**Sus scrofa ACSL1 Long-chain-fatty-acid--CoA ligase**

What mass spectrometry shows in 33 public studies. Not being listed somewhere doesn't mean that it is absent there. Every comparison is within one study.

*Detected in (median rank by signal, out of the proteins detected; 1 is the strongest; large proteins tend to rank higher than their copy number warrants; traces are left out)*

liver; #58 of 3700 (2 studies, 52 to 63)
right ventricle; #85 of 5000 (1 study)
left ventricle; #86 of 5000 (1 study)
left atrium; #140 of 5200 (1 study)
right atrium; #160 of 5200 (1 study)
heart; #99 of 1400 (1 study)
heart left ventricle; #200 of 2400 (2 studies, 170 to 230)
heart; #210 of 2400 (1 study)
kidney; #250 of 3300 (1 study)
longissimus dorsi muscle; #350 of 5100 (1 study)
breast; #240 of 2200 (1 study)
skeletal muscle; #250 of 1900 (2 studies, 220 to 280)
IPEC-J2 cells; #320 of 2000 (1 study)
anterior pituitary cells; #590 of 6400 (1 study)
oocytes; #360 of 1700 (1 study)
IPEC-J2 cells (Sus scrofa with Salmonella enterica); #400 of 2100 (1 study)
vocal fold; #360 of 1600 (1 study)
pancreatic ductal organoids; #1300 of 8300 (1 study)
lung; #990 of 4600 (1 study)
pituitary gland; #1200 of 6400 (1 study)
caudate nucleus; #1100 of 5100 (1 study)
lung upper lobe; #860 of 2900 (1 study)
lung lower lobe; #900 of 3200 (1 study)
peripheral blood mononuclear cells; #900 of 2800 (1 study)
skeletal muscle; #500 of 780 (1 study)
lung; #1500 of 4200 (2 studies, 1400 to 1500)
airway leukocytes; #1200 of 2400 (1 study)
pancreas; #2000 of 6500 (2 studies, 1800 to 2200)
fermented sausage (Sus scrofa with Lactococcus lactis); #1200 of 1900 (1 study)
endometrium; #2500 of 5100 (1 study)
proximal colon; #2200 of 3500 (1 study)
cerebral cortex; #2800 of 4600 (1 study)

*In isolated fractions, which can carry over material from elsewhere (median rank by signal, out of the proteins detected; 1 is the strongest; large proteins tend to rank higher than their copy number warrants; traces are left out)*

liver, microsomes; #21 of 1600 (1 study)
liver, microsomes; #28 of 1800 (1 study)
gastric parietal cells, tubulovesicles; #200 of 2400 (1 study)
breast, decellularized extracellular matrix; #150 of 1300 (1 study)
gastric parietal cells, stimulation-associated vesicles; #230 of 2400 (1 study)
liver, cytosol; #210 of 1300 (1 study)

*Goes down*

backfat of Ningxiang barrow pigs; 360 days vs 60 days of age: 1.4× (n=3)
longissimus dorsi muscle of small-body Lijiang pigs; 6 months vs 0 months old, small-body Lijiang pigs: 1.8× (n=3)
skeletal muscle (tibialis cranialis) of 3.5-month-old pigs; Duchenne muscular dystrophy model (DMD exon 52 deletion) vs wild type: 2.9× (n=3)